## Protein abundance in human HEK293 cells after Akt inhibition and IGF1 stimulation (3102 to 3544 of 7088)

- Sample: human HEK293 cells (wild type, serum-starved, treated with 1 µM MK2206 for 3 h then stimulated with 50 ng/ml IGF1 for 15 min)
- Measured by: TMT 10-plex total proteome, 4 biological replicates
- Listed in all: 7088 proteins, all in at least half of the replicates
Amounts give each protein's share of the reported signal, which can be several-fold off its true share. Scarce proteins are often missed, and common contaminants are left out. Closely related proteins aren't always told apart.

- ELL – RNA polymerase II elongation factor ELL  75 ppm
- CHID1 – Chitinase domain-containing protein 1  75 ppm
- PPCS – Phosphopantothenate--cysteine ligase  75 ppm
- LMO7 – LIM domain only protein 7  74 ppm
- BRAT1 – Integrator complex assembly factor BRAT1  74 ppm
- CRBN – Protein cereblon  74 ppm
- CDCA8 – Borealin  74 ppm
- FAM98A – Protein FAM98A  74 ppm
- PURB – Transcriptional regulator protein Pur-beta  74 ppm
- POGLUT2 – Protein O-glucosyltransferase 2  74 ppm
- PRORP – Mitochondrial ribonuclease P catalytic subunit  74 ppm
- DDX11 – ATP-dependent DNA helicase DDX11  74 ppm
- TTC28 – Tetratricopeptide repeat protein 28  74 ppm
- TRPS1 – Zinc finger transcription factor Trps1  74 ppm
- MAIP1 – m-AAA protease-interacting protein 1, mitochondrial  74 ppm
- ACSS1 – Acetyl-coenzyme A synthetase 2-like, mitochondrial  74 ppm
- HOOK1 – Protein Hook homolog 1  74 ppm
- EZH2 – Histone-lysine N-methyltransferase EZH2  74 ppm
- XYLB – Xylulose kinase  74 ppm
- PRMT9 – Protein arginine N-methyltransferase 9  74 ppm
- DHRS7 – Dehydrogenase/reductase SDR family member 7  74 ppm
- SNX30 – Sorting nexin-30  74 ppm
- SH3BP1 – SH3 domain-binding protein 1  74 ppm
- FKBP2 – Peptidyl-prolyl cis-trans isomerase FKBP2  74 ppm
- BCS1L – Mitochondrial chaperone BCS1  74 ppm
- TUBB6 – Tubulin beta-6 chain  73 ppm
- C1orf174 – UPF0688 protein C1orf174  73 ppm
- TSEN54 – tRNA-splicing endonuclease subunit Sen54  73 ppm
- GUSB – Beta-glucuronidase  73 ppm
- HDDC2 – 5'-deoxynucleotidase HDDC2  73 ppm
- TAB1 – TGF-beta-activated kinase 1 and MAP3K7-binding protein 1  73 ppm
- NUDT3 – Diphosphoinositol polyphosphate phosphohydrolase 1  73 ppm
- CASC3 – Protein CASC3  73 ppm
- TARS3 – Threonine--tRNA ligase 2, cytoplasmic  73 ppm
- ZNF24 – Zinc finger protein 24  73 ppm
- RHOA – Transforming protein RhoA  73 ppm
- PPP1R9B – Neurabin-2  73 ppm
- CAMSAP2 – Calmodulin-regulated spectrin-associated protein 2  73 ppm
- ELP2 – Elongator complex protein 2  73 ppm
- OTUD7B – OTU domain-containing protein 7B  73 ppm
- ARPIN – Arpin  73 ppm
- COA6 – Cytochrome c oxidase assembly factor 6 homolog  73 ppm
- ZFP91 – E3 ubiquitin-protein ligase ZFP91  73 ppm
- MTX2 – Metaxin-2  73 ppm
- ATAD1 – Outer mitochondrial transmembrane helix translocase  73 ppm
- RPAP2 – Putative RNA polymerase II subunit B1 CTD phosphatase RPAP2  73 ppm
- TBC1D23 – TBC1 domain family member 23  73 ppm
- METTL2B/METTL2A – tRNA N(3)-cytidine methyltransferase METTL2B  73 ppm
- SLIT2 – Slit homolog 2 protein  73 ppm
- DYNLL2 – Dynein light chain 2, cytoplasmic  73 ppm
- LYPLAL1 – Lysophospholipase-like protein 1  73 ppm
- CDK2 – Cyclin-dependent kinase 2  73 ppm
- DIABLO – Diablo IAP-binding mitochondrial protein  73 ppm
- FAM3C – Protein FAM3C  73 ppm
- POLR2C – DNA-directed RNA polymerase II subunit RPB3  73 ppm
- AURKA – Aurora kinase A  73 ppm
- UCK2 – Uridine-cytidine kinase 2  72 ppm
- FOCAD – Focadhesin  72 ppm
- FOXO3 – Forkhead box protein O3  72 ppm
- RRP7A – Ribosomal RNA-processing protein 7 homolog A  72 ppm
- FRYL – Protein furry homolog-like  72 ppm
- AMOTL1 – Angiomotin-like protein 1  72 ppm
- COG1 – Conserved oligomeric Golgi complex subunit 1  72 ppm
- UCHL3 – Ubiquitin carboxyl-terminal hydrolase isozyme L3  72 ppm
- INTS12 – Integrator complex subunit 12  72 ppm
- MTO1 – 5-taurinomethyluridine-[tRNA] synthase subunit MTO1, mitochondrial  72 ppm
- COPZ1 – Coatomer subunit zeta-1  72 ppm
- GTPBP6 – Putative GTP-binding protein 6  72 ppm
- HIBADH – 3-hydroxyisobutyrate dehydrogenase, mitochondrial  72 ppm
- SRBD1 – S1 RNA-binding domain-containing protein 1  72 ppm
- NT5C – 5'(3')-deoxyribonucleotidase, cytosolic type  72 ppm
- HTRA2 – Serine protease HTRA2, mitochondrial  72 ppm
- DTL – Denticleless protein homolog  72 ppm
- COA3 – Cytochrome c oxidase assembly factor 3 homolog, mitochondrial  72 ppm
- AP3S1 – AP-3 complex subunit sigma-1  72 ppm
- GET3 – ATPase GET3  72 ppm
- HDAC6 – Protein deacetylase HDAC6  72 ppm
- SPOUT1 – 28S rRNA (uridine-N(3))-methyltransferase  72 ppm
- ACAD8 – Isobutyryl-CoA dehydrogenase, mitochondrial  72 ppm
- CD59 – CD59 glycoprotein  72 ppm
- DTNA – Dystrobrevin alpha  72 ppm
- FIS1 – Mitochondrial fission 1 protein  72 ppm
- HSPA12A – Heat shock 70 kDa protein 12A  72 ppm
- AFF4 – AF4/FMR2 family member 4  72 ppm
- PHKG2 – Phosphorylase b kinase gamma catalytic chain, liver/testis isoform  72 ppm
- ZNHIT6 – Box C/D snoRNA protein 1  71 ppm
- RBMS2 – RNA-binding motif, single-stranded-interacting protein 2  71 ppm
- HS2ST1 – Heparan sulfate 2-O-sulfotransferase 1  71 ppm
- BCAP29 – B-cell receptor-associated protein 29  71 ppm
- CIZ1 – Cip1-interacting zinc finger protein  71 ppm
- NDUFB6 – NADH dehydrogenase [ubiquinone] 1 beta subcomplex subunit 6  71 ppm
- MPP2 – MAGUK p55 subfamily member 2  71 ppm
- NDUFAF7 – Protein arginine methyltransferase NDUFAF7, mitochondrial  71 ppm
- NT5C3A – Cytosolic 5'-nucleotidase 3A  71 ppm
- MAK16 – Protein MAK16 homolog  71 ppm
- HDAC3 – Histone deacetylase 3  71 ppm
- VPS11 – Vacuolar protein sorting-associated protein 11 homolog  71 ppm
- SLBP – Histone RNA hairpin-binding protein  71 ppm
- UBL4A – Ubiquitin-like protein 4A  71 ppm
- SP1 – Transcription factor Sp1  71 ppm
- METTL1 – tRNA (guanine-N(7)-)-methyltransferase  71 ppm
- MORC3 – MORC family CW-type zinc finger protein 3  71 ppm
- PAN2 – PAN2-PAN3 deadenylation complex catalytic subunit PAN2  71 ppm
- SEC62 – Translocation protein SEC62  70 ppm
- RBM7 – RNA-binding protein 7  70 ppm
- MMS22L – Protein MMS22-like  70 ppm
- MTG1 – Mitochondrial ribosome-associated GTPase 1  70 ppm
- RMND1 – Required for meiotic nuclear division protein 1 homolog  70 ppm
- TOX4 – TOX high mobility group box family member 4  70 ppm
- ZFX – Zinc finger X-chromosomal protein  70 ppm
- MAGEB2 – Melanoma-associated antigen B2  70 ppm
- MSTO1 – Protein misato homolog 1  70 ppm
- CARHSP1 – Calcium-regulated heat-stable protein 1  70 ppm
- EEFSEC – Selenocysteine-specific elongation factor  70 ppm
- UBA5 – Ubiquitin-like modifier-activating enzyme 5  70 ppm
- CBR3 – Carbonyl reductase [NADPH] 3  70 ppm
- VPS52 – Vacuolar protein sorting-associated protein 52 homolog  70 ppm
- MRTFB – Myocardin-related transcription factor B  70 ppm
- RBM15B – Putative RNA-binding protein 15B  70 ppm
- ADA – Adenosine deaminase  70 ppm
- DCP2 – m7GpppN-mRNA hydrolase  70 ppm
- CTDP1 – RNA polymerase II subunit A C-terminal domain phosphatase  70 ppm
- APP – Amyloid-beta precursor protein  70 ppm
- BUD13 – BUD13 homolog  70 ppm
- ACY1 – Aminoacylase-1  70 ppm
- TXNDC17 – Thioredoxin domain-containing protein 17  70 ppm
- NCAPH2 – Condensin-2 complex subunit H2  70 ppm
- PDIA5 – Protein disulfide-isomerase A5  70 ppm
- RPUSD2 – Pseudouridylate synthase RPUSD2  70 ppm
- CEP43 – Centrosomal protein 43  70 ppm
- BCAT1 – Branched-chain-amino-acid aminotransferase, cytosolic  70 ppm
- SEL1L – Protein sel-1 homolog 1  69 ppm
- CFAP20 – Cilia- and flagella-associated protein 20  69 ppm
- JMY – Junction-mediating and -regulatory protein  69 ppm
- RAF1 – RAF proto-oncogene serine/threonine-protein kinase  69 ppm
- ATPAF1 – ATP synthase mitochondrial F1 complex assembly factor 1  69 ppm
- ZC3HAV1L – Zinc finger CCCH-type antiviral protein 1-like  69 ppm
- GPATCH11 – G patch domain-containing protein 11  69 ppm
- REL – Proto-oncogene c-Rel  69 ppm
- RBSN – Rabenosyn-5  69 ppm
- RXRB – Retinoic acid receptor RXR-beta  69 ppm
- THADA – tRNA (32-2'-O)-methyltransferase regulator THADA  69 ppm
- PTBP3 – Polypyrimidine tract-binding protein 3  69 ppm
- SMAD2 – Mothers against decapentaplegic homolog 2  69 ppm
- ENTR1 – Endosome-associated-trafficking regulator 1  69 ppm
- VWA8 – von Willebrand factor A domain-containing protein 8  69 ppm
- MAOA – Amine oxidase [flavin-containing] A  69 ppm
- C5orf24 – UPF0461 protein C5orf24  69 ppm
- TTI1 – TELO2-interacting protein 1 homolog  69 ppm
- PKP2 – Plakophilin-2  69 ppm
- DPH5 – Diphthine methyl ester synthase  69 ppm
- GIT2 – ARF GTPase-activating protein GIT2  69 ppm
- CDYL – Chromodomain Y-like protein  69 ppm
- PIP4K2B – Phosphatidylinositol 5-phosphate 4-kinase type-2 beta  69 ppm
- QRSL1 – Glutamyl-tRNA(Gln) amidotransferase subunit A, mitochondrial  69 ppm
- SRC – Proto-oncogene tyrosine-protein kinase Src  69 ppm
- GRK2 – Beta-adrenergic receptor kinase 1  68 ppm
- AP3M1 – AP-3 complex subunit mu-1  68 ppm
- TRAFD1 – TRAF-type zinc finger domain-containing protein 1  68 ppm
- RALGAPB – Ral GTPase-activating protein subunit beta  68 ppm
- ALDH4A1 – Delta-1-pyrroline-5-carboxylate dehydrogenase, mitochondrial  68 ppm
- TRIM65 – E3 ubiquitin-protein ligase TRIM65  68 ppm
- VRK3 – Serine/threonine-protein kinase VRK3  68 ppm
- FHIP2A – FHF complex subunit HOOK interacting protein 2A  68 ppm
- ERMP1 – Endoplasmic reticulum metallopeptidase 1  68 ppm
- PNMA2 – Paraneoplastic antigen Ma2  68 ppm
- NARS2 – Asparaginyl-tRNA synthetase  68 ppm
- DYNLL1 – Dynein light chain 1, cytoplasmic  68 ppm
- EML1 – Echinoderm microtubule-associated protein-like 1  68 ppm
- CYB5R1 – NADH-cytochrome b5 reductase 1  68 ppm
- ATP2C1 – Calcium-transporting ATPase type 2C member 1  68 ppm
- BTF3L4 – Transcription factor BTF3 homolog 4  68 ppm
- SAP30BP – SAP30-binding protein  68 ppm
- HECTD3 – E3 ubiquitin-protein ligase HECTD3  68 ppm
- POLE2 – DNA polymerase epsilon subunit 2  68 ppm
- ITGAV – Integrin alpha-V  68 ppm
- TMEM209 – Transmembrane protein 209  68 ppm
- DAD1 – Dolichyl-diphosphooligosaccharide--protein glycosyltransferase subunit DAD1  67 ppm
- MED17 – Mediator of RNA polymerase II transcription subunit 17  67 ppm
- BAG5 – BAG family molecular chaperone regulator 5  67 ppm
- PPOX – Protoporphyrinogen oxidase  67 ppm
- UBL5 – Ubiquitin-like protein 5  67 ppm
- GMPPB – Mannose-1-phosphate guanylyltransferase catalytic subunit beta  67 ppm
- GTF2H1 – General transcription factor IIH subunit 1  67 ppm
- PLK1 – Serine/threonine-protein kinase PLK1  67 ppm
- ATE1 – Arginyl-tRNA--protein transferase 1  67 ppm
- PIH1D1 – PIH1 domain-containing protein 1  67 ppm
- DNPH1 – 5-hydroxymethyl-dUMP N-hydrolase  67 ppm
- STAM – Signal transducing adapter molecule 1  67 ppm
- LMF2 – Lipase maturation factor 2  67 ppm
- RPS6KB2 – Ribosomal protein S6 kinase beta-2  67 ppm
- NDUFS6 – NADH dehydrogenase [ubiquinone] iron-sulfur protein 6, mitochondrial  67 ppm
- CCNT1 – Cyclin-T1  67 ppm
- DBI – Acyl-CoA-binding protein  67 ppm
- RAI1 – Retinoic acid-induced protein 1  67 ppm
- CTTNBP2NL – CTTNBP2 N-terminal-like protein  67 ppm
- ATP6V0A1 – V-type proton ATPase 116 kDa subunit a 1  67 ppm
- GOLIM4 – Golgi integral membrane protein 4  67 ppm
- OXR1 – Oxidation resistance protein 1  67 ppm
- EXOSC4 – Exosome complex component RRP41  67 ppm
- FAHD1 – Oxaloacetate tautomerase FAHD1, mitochondrial  67 ppm
- RPE – Ribulose-phosphate 3-epimerase  67 ppm
- CCS – Copper chaperone for superoxide dismutase  67 ppm
- RLIG1 – RNA ligase 1  67 ppm
- NIT1 – Deaminated glutathione amidase  67 ppm
- CHAC2 – Glutathione-specific gamma-glutamylcyclotransferase 2  67 ppm
- TDP1 – Tyrosyl-DNA phosphodiesterase 1  66 ppm
- CGGBP1 – CGG triplet repeat-binding protein 1  66 ppm
- GINS1 – DNA replication complex GINS protein PSF1  66 ppm
- HAUS3 – HAUS augmin-like complex subunit 3  66 ppm
- ZNF146 – Zinc finger protein OZF  66 ppm
- ROBO1 – Roundabout homolog 1  66 ppm
- MCAT – Malonyl-CoA-acyl carrier protein transacylase, mitochondrial  66 ppm
- FAIM – Fas apoptotic inhibitory molecule 1  66 ppm
- RAP2B – Ras-related protein Rap-2b  66 ppm
- MED14 – Mediator of RNA polymerase II transcription subunit 14  66 ppm
- MAPKAPK2 – MAP kinase-activated protein kinase 2  66 ppm
- NEK7 – Serine/threonine-protein kinase Nek7  66 ppm
- TMEM33 – Transmembrane protein 33  66 ppm
- TRIP11 – Thyroid receptor-interacting protein 11  66 ppm
- PTRH2 – Peptidyl-tRNA hydrolase 2, mitochondrial  66 ppm
- EXOSC1 – Exosome complex component CSL4  66 ppm
- PPP4R1 – Serine/threonine-protein phosphatase 4 regulatory subunit 1  66 ppm
- TARBP1 – tRNA (guanosine(18)-2'-O)-methyltransferase TARBP1  66 ppm
- MPI – Mannose-6-phosphate isomerase  66 ppm
- ANKMY2 – Ankyrin repeat and MYND domain-containing protein 2  66 ppm
- IRAK1 – Interleukin-1 receptor-associated kinase 1  66 ppm
- CHMP7 – Charged multivesicular body protein 7  66 ppm
- GTF2H4 – General transcription factor IIH subunit 4  66 ppm
- C11orf68 – UPF0696 protein C11orf68  66 ppm
- METTL14 – N(6)-adenosine-methyltransferase non-catalytic subunit METTL14  66 ppm
- UQCRQ – Cytochrome b-c1 complex subunit 8  66 ppm
- SUN2 – SUN domain-containing protein 2  65 ppm
- MRPS30 – Large ribosomal subunit protein mL65  65 ppm
- CRYGD – Gamma-crystallin D  65 ppm
- KIF5C – Kinesin heavy chain isoform 5C  65 ppm
- RDH13 – Retinol dehydrogenase 13  65 ppm
- INTS2 – Integrator complex subunit 2  65 ppm
- NHERF1 – Na(+)/H(+) exchange regulatory cofactor NHE-RF1  65 ppm
- TRMT13 – tRNA:m(4)X modification enzyme TRM13 homolog  65 ppm
- MIEN1 – Migration and invasion enhancer 1  65 ppm
- TDP2 – Tyrosyl-DNA phosphodiesterase 2  65 ppm
- UQCR10 – Cytochrome b-c1 complex subunit 9  65 ppm
- KIF21A – Kinesin-like protein KIF21A  65 ppm
- ATAD2B – ATPase family AAA domain-containing protein 2B  65 ppm
- MRPL51 – Large ribosomal subunit protein mL51  65 ppm
- MBD1 – Methyl-CpG-binding domain protein 1  65 ppm
- MBLAC2 – Acyl-coenzyme A thioesterase MBLAC2  65 ppm
- UQCC2 – Ubiquinol-cytochrome c reductase complex assembly factor 2  65 ppm
- HIRA – Protein HIRA  65 ppm
- BRD7 – Bromodomain-containing protein 7  65 ppm
- TOMM22 – Mitochondrial import receptor subunit TOM22 homolog  65 ppm
- NDUFB7 – NADH dehydrogenase [ubiquinone] 1 beta subcomplex subunit 7  65 ppm
- DSN1 – Kinetochore-associated protein DSN1 homolog  65 ppm
- FARP2 – FERM, ARHGEF and pleckstrin domain-containing protein 2  65 ppm
- THOC6 – THO complex subunit 6  65 ppm
- ARFIP2 – Arfaptin-2  65 ppm
- HSPA13 – Heat shock 70 kDa protein 13  65 ppm
- YEATS2 – YEATS domain-containing protein 2  65 ppm
- VEZF1 – Vascular endothelial zinc finger 1  65 ppm
- NTPCR – Cancer-related nucleoside-triphosphatase  65 ppm
- ANKS1A – Ankyrin repeat and SAM domain-containing protein 1A  65 ppm
- CACTIN – Splicing factor Cactin  65 ppm
- RNF113A – E3 ubiquitin-protein ligase RNF113A  65 ppm
- UBXN6 – UBX domain-containing protein 6  65 ppm
- P4HA2 – Prolyl 4-hydroxylase subunit alpha-2  64 ppm
- PUDP – Pseudouridine-5'-phosphatase  64 ppm
- STK38L – Serine/threonine-protein kinase 38-like  64 ppm
- KEAP1 – Kelch-like ECH-associated protein 1  64 ppm
- RANBP9 – Ran-binding protein 9  64 ppm
- ERGIC3 – Endoplasmic reticulum-Golgi intermediate compartment protein 3  64 ppm
- VPS28 – Vacuolar protein sorting-associated protein 28 homolog  64 ppm
- GNAI3 – Guanine nucleotide-binding protein G(i) subunit alpha-3  64 ppm
- TCIRG1 – V-type proton ATPase 116 kDa subunit a 3  64 ppm
- DHX33 – ATP-dependent RNA helicase DHX33  64 ppm
- DCP1B – mRNA-decapping enzyme 1B  64 ppm
- COG6 – Conserved oligomeric Golgi complex subunit 6  64 ppm
- SHPRH – E3 ubiquitin-protein ligase SHPRH  64 ppm
- DMXL2 – DmX-like protein 2  64 ppm
- METTL13 – eEF1A lysine and N-terminal methyltransferase  64 ppm
- PPP1R2/PPP1R2B – Protein phosphatase inhibitor 2  64 ppm
- MGST3 – Glutathione S-transferase 3, mitochondrial  64 ppm
- ERAL1 – GTPase Era, mitochondrial  64 ppm
- DPH2 – 2-(3-amino-3-carboxypropyl)histidine synthase subunit 2  64 ppm
- MRPL20 – Large ribosomal subunit protein bL20m  64 ppm
- DDX28 – Probable ATP-dependent RNA helicase DDX28  64 ppm
- ANXA3 – Annexin A3  64 ppm
- ESS2 – Splicing factor ESS-2 homolog  64 ppm
- KDM2B – Lysine-specific demethylase 2B  64 ppm
- POGLUT1 – Protein O-glucosyltransferase 1  64 ppm
- SMG9 – Nonsense-mediated mRNA decay factor SMG9  64 ppm
- HMMR – Hyaluronan mediated motility receptor  64 ppm
- ATPAF2 – ATP synthase mitochondrial F1 complex assembly factor 2  64 ppm
- GNB4 – Guanine nucleotide-binding protein subunit beta-4  64 ppm
- MIA2 – Melanoma inhibitory activity protein 2  64 ppm
- POLR1G – DNA-directed RNA polymerase I subunit RPA34  64 ppm
- IQGAP3 – Ras GTPase-activating-like protein IQGAP3  63 ppm
- SLC30A9 – Proton-coupled zinc antiporter SLC30A9, mitochondrial  63 ppm
- ITPRID2 – Protein ITPRID2  63 ppm
- STAU2 – Double-stranded RNA-binding protein Staufen homolog 2  63 ppm
- LAMP1 – Lysosome-associated membrane glycoprotein 1  63 ppm
- MRPL41 – Large ribosomal subunit protein mL41  63 ppm
- STRIP1 – Striatin-interacting protein 1  63 ppm
- MRPL46 – Large ribosomal subunit protein mL46  63 ppm
- NAA20 – N-alpha-acetyltransferase 20  63 ppm
- RBFOX2/RBFOX1 – RNA binding protein fox-1 homolog 2  63 ppm
- FBXO5 – F-box only protein 5  63 ppm
- SPCS3 – Signal peptidase complex subunit 3  63 ppm
- TTC21B – Tetratricopeptide repeat protein 21B  63 ppm
- ZMIZ1 – Zinc finger MIZ domain-containing protein 1  63 ppm
- ABR – Active breakpoint cluster region-related protein  63 ppm
- RIDA – 2-iminobutanoate/2-iminopropanoate deaminase  63 ppm
- NDUFS4 – NADH dehydrogenase [ubiquinone] iron-sulfur protein 4, mitochondrial  63 ppm
- VPS51 – Vacuolar protein sorting-associated protein 51 homolog  63 ppm
- RREB1 – Ras-responsive element-binding protein 1  63 ppm
- THEM4 – Acyl-coenzyme A thioesterase THEM4  63 ppm
- CTBP1 – C-terminal-binding protein 1  63 ppm
- PFDN5 – Prefoldin subunit 5  63 ppm
- IFT81 – Intraflagellar transport protein 81 homolog  63 ppm
- POLE4 – DNA polymerase epsilon subunit 4  63 ppm
- NAPRT – Nicotinate phosphoribosyltransferase  63 ppm
- UQCC1 – Ubiquinol-cytochrome c reductase complex assembly factor 1  63 ppm
- TERF2IP – Telomeric repeat-binding factor 2-interacting protein 1  63 ppm
- PRKCI – Protein kinase C iota type  63 ppm
- AKT3 – RAC-gamma serine/threonine-protein kinase  62 ppm
- SF3B4 – Splicing factor 3B subunit 4  62 ppm
- STK4 – Serine/threonine-protein kinase 4  62 ppm
- PRCP – Lysosomal Pro-X carboxypeptidase  62 ppm
- LRP1 – Prolow-density lipoprotein receptor-related protein 1  62 ppm
- KIF20A – Kinesin-like protein KIF20A  62 ppm
- EPN1 – Epsin-1  62 ppm
- BRPF1 – Peregrin  62 ppm
- CPPED1 – Serine/threonine-protein phosphatase CPPED1  62 ppm
- ZGPAT – Zinc finger CCCH-type with G patch domain-containing protein  62 ppm
- ASPM – Abnormal spindle-like microcephaly-associated protein  62 ppm
- PDP1 – [Pyruvate dehydrogenase [acetyl-transferring]]-phosphatase 1, mitochondrial  62 ppm
- MRPL40 – Large ribosomal subunit protein mL40  62 ppm
- SDR39U1 – Epimerase family protein SDR39U1  62 ppm
- IFT74 – Intraflagellar transport protein 74 homolog  62 ppm
- RPL7L1 – Ribosomal protein uL30-like  62 ppm
- YBX3 – Y-box-binding protein 3  62 ppm
- MRPS25 – Small ribosomal subunit protein mS25  61 ppm
- GTF2B – Transcription initiation factor IIB  61 ppm
- NPC2 – NPC intracellular cholesterol transporter 2  61 ppm
- NCSTN – Nicastrin  61 ppm
- ZNF384 – Zinc finger protein 384  61 ppm
- NR3C2 – Mineralocorticoid receptor  61 ppm
- SNF8 – Vacuolar-sorting protein SNF8  61 ppm
- FOXC1 – Forkhead box protein C1  61 ppm
- HEATR5B – HEAT repeat-containing protein 5B  61 ppm
- BRMS1L – Breast cancer metastasis-suppressor 1-like protein  61 ppm
- CAMSAP1 – Calmodulin-regulated spectrin-associated protein 1  61 ppm
- ZCCHC17 – Zinc finger CCHC domain-containing protein 17  61 ppm
- TBC1D24 – TBC1 domain family member 24  61 ppm
- ADGRL2 – Adhesion G protein-coupled receptor L2  61 ppm
- C1D – Nuclear nucleic acid-binding protein C1D  61 ppm
- LMAN2L – VIP36-like protein  61 ppm
- SSU72 – RNA polymerase II subunit A C-terminal domain phosphatase SSU72  61 ppm
- GNB2 – Guanine nucleotide-binding protein G(I)/G(S)/G(T) subunit beta-2  61 ppm
- SEPHS1 – Selenide, water dikinase 1  61 ppm
- RRP8 – Ribosomal RNA-processing protein 8  61 ppm
- LSM3 – U6 snRNA-associated Sm-like protein LSm3  61 ppm
- ERGIC1 – Endoplasmic reticulum-Golgi intermediate compartment protein 1  61 ppm
- TAF9 – Transcription initiation factor TFIID subunit 9  61 ppm
- DCTN3 – Dynactin subunit 3  61 ppm
- EXOSC5 – Exosome complex component RRP46  60 ppm
- MCCC1 – Methylcrotonoyl-CoA carboxylase subunit alpha, mitochondrial  60 ppm
- RFT1 – Man(5)GlcNAc(2)-PP-dolichol translocation protein RFT1  60 ppm
- MUL1 – Mitochondrial ubiquitin ligase activator of NFKB 1  60 ppm
- MEAF6 – Chromatin modification-related protein MEAF6  60 ppm
- SHPK – Sedoheptulokinase  60 ppm
- LYRM2 – LYR motif-containing protein 2  60 ppm
- NUP43 – Nucleoporin Nup43  60 ppm
- CHCHD2/CHCHD2P9 – Coiled-coil-helix-coiled-coil-helix domain-containing protein 2  60 ppm
- NAA40 – N-alpha-acetyltransferase 40  60 ppm
- VARS2 – Valine--tRNA ligase, mitochondrial  60 ppm
- ACTR8 – Actin-related protein 8  60 ppm
- DUS2 – tRNA-dihydrouridine(20) synthase [NAD(P)+]-like  60 ppm
- NME3 – Nucleoside diphosphate kinase 3  60 ppm
- MICOS10 – MICOS complex subunit MIC10  60 ppm
- PPP1R21 – Protein phosphatase 1 regulatory subunit 21  60 ppm
- MRPL35 – Large ribosomal subunit protein bL35m  60 ppm
- RUFY3 – Protein RUFY3  60 ppm
- MRPL49 – Large ribosomal subunit protein mL49  60 ppm
- CHUK – Inhibitor of nuclear factor kappa-B kinase subunit alpha  60 ppm
- DHPS – Deoxyhypusine synthase  60 ppm
- HAGH – Hydroxyacylglutathione hydrolase, mitochondrial  60 ppm
- SPECC1 – Cytospin-B  60 ppm
- HRAS – GTPase HRas  60 ppm
- NFKB2 – Nuclear factor NF-kappa-B p100 subunit  60 ppm
- LRCH3 – DISP complex protein LRCH3  60 ppm
- NOVA2 – RNA-binding protein Nova-2  60 ppm
- IRF2BPL – Probable E3 ubiquitin-protein ligase IRF2BPL  60 ppm
- MPP1 – 55 kDa erythrocyte membrane protein  60 ppm
- ZBTB24 – Zinc finger and BTB domain-containing protein 24  60 ppm
- CCNB2 – G2/mitotic-specific cyclin-B2  60 ppm
- PTGR2 – Prostaglandin reductase 2  60 ppm
- ARF6 – ADP-ribosylation factor 6  60 ppm
- LRRC1 – Leucine-rich repeat-containing protein 1  59 ppm
- RPA3 – Replication protein A 14 kDa subunit  59 ppm
- NT5C3B – 7-methylguanosine phosphate-specific 5'-nucleotidase  59 ppm
- UBE2T – Ubiquitin-conjugating enzyme E2 T  59 ppm
- CSRP2 – Cysteine and glycine-rich protein 2  59 ppm
- CYFIP2 – Cytoplasmic FMR1-interacting protein 2  59 ppm
- CENPU – Centromere protein U  59 ppm
- ALAD – Delta-aminolevulinic acid dehydratase  59 ppm
- NDUFA5 – NADH dehydrogenase [ubiquinone] 1 alpha subcomplex subunit 5  59 ppm
- RNF25 – E3 ubiquitin-protein ligase RNF25  59 ppm
- NCOA2 – Nuclear receptor coactivator 2  59 ppm
- EFL1 – Elongation factor-like GTPase 1  59 ppm
- NGLY1 – Peptide-N(4)-(N-acetyl-beta-glucosaminyl)asparagine amidase  59 ppm
- RB1CC1 – RB1-inducible coiled-coil protein 1  59 ppm
- EPHA7 – Ephrin type-A receptor 7  59 ppm
- ATP5F1D – ATP synthase F(1) complex subunit delta, mitochondrial  59 ppm
- USP1 – Ubiquitin carboxyl-terminal hydrolase 1  59 ppm
- CBLL1 – E3 ubiquitin-protein ligase Hakai  59 ppm
- MRPL16 – Large ribosomal subunit protein uL16m  59 ppm
- SURF2 – Surfeit locus protein 2  59 ppm
- STRN3 – Striatin-3  59 ppm
- TRAPPC4 – Trafficking protein particle complex subunit 4  59 ppm
- MAN2B1 – Lysosomal alpha-mannosidase  59 ppm
- VAMP7 – Vesicle-associated membrane protein 7  59 ppm
- AGO1 – Protein argonaute-1  59 ppm
- FSAF1 – 40S small subunit processome assembly factor 1  59 ppm
- POLR2E – DNA-directed RNA polymerases I, II, and III subunit RPABC1  59 ppm
- FASTKD2 – FAST kinase domain-containing protein 2, mitochondrial  59 ppm
- ELP4 – Elongator complex protein 4  59 ppm
- ATP5MK – ATP synthase F(0) complex subunit k, mitochondrial  59 ppm
- NUB1 – NEDD8 ultimate buster 1  59 ppm
- MRPL48 – Large ribosomal subunit protein mL48  59 ppm
- SOS1 – Son of sevenless homolog 1  58 ppm
- AP1G2 – AP-1 complex subunit gamma-like 2  58 ppm
- VCAN – Versican core protein  58 ppm
- MTMR6 – Phosphatidylinositol-3,5-bisphosphate 3-phosphatase MTMR6  58 ppm
- NAA30 – N-alpha-acetyltransferase 30  58 ppm
- COX15 – Heme A synthase COX15  58 ppm
- WDR74 – WD repeat-containing protein 74  58 ppm
- NR3C1 – Glucocorticoid receptor  58 ppm
- COG7 – Conserved oligomeric Golgi complex subunit 7  58 ppm
- ZNF330 – Zinc finger protein 330  58 ppm
- TBCC – Tubulin-specific chaperone C  58 ppm
- DDRGK1 – DDRGK domain-containing protein 1  58 ppm
- NSUN6 – tRNA (cytosine(72)-C(5))-methyltransferase NSUN6  58 ppm